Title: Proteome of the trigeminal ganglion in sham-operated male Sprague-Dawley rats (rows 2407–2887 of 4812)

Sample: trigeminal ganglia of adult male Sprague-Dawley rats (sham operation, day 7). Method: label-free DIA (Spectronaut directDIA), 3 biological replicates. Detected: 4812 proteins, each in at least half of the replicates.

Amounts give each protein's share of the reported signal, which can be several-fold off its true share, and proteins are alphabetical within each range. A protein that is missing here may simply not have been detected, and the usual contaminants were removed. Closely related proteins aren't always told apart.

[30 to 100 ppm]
A0A8I5ZMT9; A0A8I5ZPQ7; A0A8I5ZX46; A0A8I6A0M4; A0A8I6A5U6; A0A8I6AB19; A0A8I6ADU8; A0A8I6AIY8; A0A8I6AP98; A2m; Abhd6; Acad11; Acap2; Acbd3; Acbd5; Acin1; Acp6; Acsf3; Acss3; Actl6a; Actn3; Adi1; Adprs.
Afdn; Afm; Agk; Akap9; Akt1; Aldh1a3; Alkbh3; Ankrd13d; Ankrd29; Aox3; Ap1s2; Aqp1; Arhgap44; Arhgef1; Arhgef12; Arhgef7; Arpp19; Arrb1; Atg3; Atp2b4; Atp5mg; Atp9a; Atxn2l.
B2RYN3; Bag2; Baiap2l1; Bcas3; Bola1; Bpgm; Brsk1; C1qbp; C4; C8b; Cacna2d1; Cad; Camk2a; Camkk1; Cavin3; Cbfb; Ccdc124; Ccdc43; Ccdc47; Ccdc92; Cd200; Cd2ap; Cd48.
Cdc37l1; Cdk5rap3; Cdkn1b; Cenpv; Cfh; Chchd6; Chdh; Chmp1a; Chmp2a; Chmp5; Chordc1; Chpt1; Ciapin1; Cmip; Cntnap2; Coa3; Cops7b; Cops8; Cpe; Cpeb3; Cpsf6; Crym; Cryz.
Csnk1d; Cstf2; Ctps2; Cygb; Cyp2d4; D2hgdh; D3ZT16; D3ZZ21; Daam1; Daam2; Dab2; Dcps; Ddx42; Dek; Des; Dffa; Dglucy; Diablol1; Diras2; Dis3l2; Dnajb6; Dnajc13; Dock10.
Dock7; Dusp23; Dut; Ecpas; Eefsec; Efl1; Egfr; Egln1; Eif2b4; Eif3d; Eif3i; Eif4g3; Eif5b; Elac2; Elavl3; Elmo2; Emc2; Eml4; Engase; ENSRNOG00000070725; Entpd1; Epb41; Epn3.
Erbin; Erlec1; Exoc1; Exoc3; Exoc5; Exoc7; F13a1; F1LNG5; Fa2h; Fahd1; Fam131b; Fam162a; Fam185a; Fam210a; Fam98b-ps1; Farsa; Fbln1; Fcgrt; Fech; Fgl2; Fkbp15; Flii; Fryl.
G3V985; Gak; Galk2; Gap43; Gba1; Gfm1; Gfod2; Ggps1; Ggt1; Gh1; Glg1; Gmppa; Gmpr; Gmpr2; Gna14; Gnpda2; Gns; Gopc; Gpc1; Gpcpd1; Gpr37; Gpsm1; Gpt.
Grsf1; Gtf2i; Hacl1; Hcn1; Hdac11; Hdac2; Hddc2; Hebp1; Hectd3; Hectd4; Herc4; Hibch; Hid1; Higd2a; Hint2; Hm13; Hopx; Hsd17b7; Hsd17b8; Hsdl1; Hspbp1; Ibsp; Igbp1.
Ilvbl; Inpp1; Inpp4a; Ipo9; Iqgap2; Islr; Itih1; Itprid2; Itsn1; Jpt1; Katnal1; Kng1; L2hgdh; Lamtor5; Larp6; Lgals8; Lgi1; Lgi2; Lin7a; Lpcat3; Lsm4; Lsm6; Lsm7.
Lynx1; Lyplal1; Magi2; Magt1; Mal2; Man2c1; Mapk9; Mapkapk2; Mark1; Mblac2; Mepe; Mia3; Mink1; Mlc1; Mme; Mms19; Mmut; Mob2; Mob4; Mospd2; Mprip; Mrpl43; Msi2.
Msmo1; Mtmr6; Mtr; Naa25; Nagk; Nat8l; Ndufab1; Ndufaf2; Negr1; Nenf; Nhlrc2; Niban1; Nif3l1; Nisch; Nme3; Nop56; Nova1; Npc1; Npc2; Nrif1; Ntm; Nubp1; Nudt16.
Nudt4; Nudt9; Nup160; Nup210; Nup62; Olfml3; Oplah; Optn; Otud6b; P2rx7; P4ha1; Pabpc4; Pabpn1; Pafah1b2; Paqr8; Parp1; Pcbd2; Pcolce; Pdcd4; Pde4b; Pdk3; Pdlim4; Pdlim5.
Pdlim7; Pdzd8; Pex14; Pfdn1; Phkb; Phyhip; Pi4ka; Pik3c3; Pik3r4; Pitpnb; Pkn2; Pla2g7; Plcb1; Plch2; Pld3; Plekhd1; Plekhf1; Plin3; Plxnb1; Plxnb3; Ppcdc; Ppif; Ppil1.
Ppm1h; Ppp1r12a; Ppp2r5d; Preb; Prkar2a; Prpf40a; Prpf8; Psd3; Psmb10; Psmb7; Psme4; Pspc1; Ptgr3; Pycr2; UPF0235 protein C15orf40 homolog (Q505I4); Qng1; Rab31; Rab35; Rab3gap2; Rab9b; Rabgap1; Rabgef1; Rabggtb.
Ranbp2; Rap1gap2; Rbm39; Rbm4b; Rbm8a; Rcn2; Rcn3; Reep1; Relch; Reps1; Rgs3; Rimkla; Rmdn3; Rnf123; Rogdi; Rpl36a; Rptor; Rras2; Rrm2b; Rtraf; S100a16; S100a9; Sae1.
Sash1; Scamp1; Scfd2; Scpep1; Sdhd; Sec62; Serpinf2; Serping1; Sf1; Sf3a1; Sgtb; Sh2b1; Siae; Sik3; Skic2; Skic8; Slain2; Slc15a2; Slc27a4; Slc30a9; Slc4a2; Slc6a5; Slc7a11.
Slc7a2; Slk; Smad1; Smarcb1; Smu1; Snap29; Snf8; Snrpa; Snrpa1; Snx18; Snx9; Sos1; Spacdr; Sparcl1; Spart; Sphk2; Spon1; Spp1; Sptbn4; Sqle; Src; Srp68; Srp72.
Srp9; Srrm2; Stam2; Stim1; Stk38l; Stmn2; Stt3b; Sumo1; Syne1; Syngr3; Syt11; Sytl2; Tacc1; Tbc1d9b; Tbcel; Tes; Thnsl2; Timm44; Tm7sf2; Tmed5; Tmem120a; Tmem245; Tmem263.
Tnks1bp1; Tns2; Tns3; Tollip; Tor1aip1; Tp53i11; Tpcn1; Tpr; Tprg1l; Trappc8; Trappc9; Trim36; Tsc22d4; Tsnax; Tspan15; Tsr2; Ttl; Tubg1; Ubash3b; Ube3a; Ufl1; Urod; Usp15.
Usp31; Usp4; Usp47; Vamp2; Vps18; Vps25; Vps28; Vps37c; Vps52; Washc2c; Washc5; Wdr11; Wdr13; Wdr91; Wipf1; Xpo1; Xpo7; Xrcc5; Ybx3; Yipf5; Zbed5.